Mrpl18 (Mitochondrial ribosomal protein L18), Rattus norvegicus

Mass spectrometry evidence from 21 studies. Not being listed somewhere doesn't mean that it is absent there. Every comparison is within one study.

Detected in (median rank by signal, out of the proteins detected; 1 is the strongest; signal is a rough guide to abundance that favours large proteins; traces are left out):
• atrial cardiomyocytes  rank 1300 of 4400 (1 study)
• kidney tubules  rank 1800 of 5900 (1 study)
• heart  rank 1800 of 4600 (3 studies, 1400 to 4300)
• kidney  rank 2700 of 6500 (2 studies, 2400 to 3000)
• NR8383 cells  rank 2700 of 6000 (1 study)
• cultured neuronal cells  rank 2800 of 6300 (1 study)
• left ventricle  rank 2600 of 5400 (1 study)
• skeletal muscle  rank 2200 of 3400 (1 study)
• glomerulus  rank 2900 of 6200 (1 study)
• right ventricle  rank 2700 of 5300 (1 study)
• INS-1E cells  rank 3900 of 10000 (1 study)
• heart left ventricle  rank 2300 of 3400 (1 study)
• primitive heart tube  rank 3400 of 7100 (1 study)
• liver  rank 2600 of 4100 (1 study)
• heart primordium  rank 3500 of 7200 (1 study)
• cardiomyocytes  rank 2700 of 4000 (1 study)
• right atrium  rank 3400 of 5700 (1 study)
• spinal cord  rank 3800 of 6900 (2 studies, 3300 to 4400)
• testis  rank 3700 of 5600 (1 study)
• left atrium  rank 3800 of 5600 (1 study)
• bone marrow mesenchymal stromal cells  rank 4900 of 7300 (1 study)
• hippocampus  rank 5500 of 8900 (2 studies, 4700 to 6400)

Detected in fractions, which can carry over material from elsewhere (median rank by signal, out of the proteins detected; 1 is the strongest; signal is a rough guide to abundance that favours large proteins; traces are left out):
• INS-1E cells, membranes  rank 2200 of 9300 (1 study)

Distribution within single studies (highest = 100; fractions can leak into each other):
• skeletal muscle 100, kidney 98, testis 47, lung 30
• fractions of INS-1E cells: membranes 100, whole 48, nucleus 38

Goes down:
• morphine (10 mg/kg daily, 10 days) vs saline control [liver microsomal fraction of adult male Wistar rats]: 2× (n=3)

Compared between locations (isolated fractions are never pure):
• membrane fraction vs total lysate [Rattus norvegicus INS-1E cells]: 1.8× higher (n=3)
• left atrium vs left ventricle [heart tissue of rats]: 2× lower (n=3)
• lung vs kidney [Rattus norvegicus]: 3.5× lower (n=4)
• testis vs kidney [Rattus norvegicus]: 2× lower (n=4)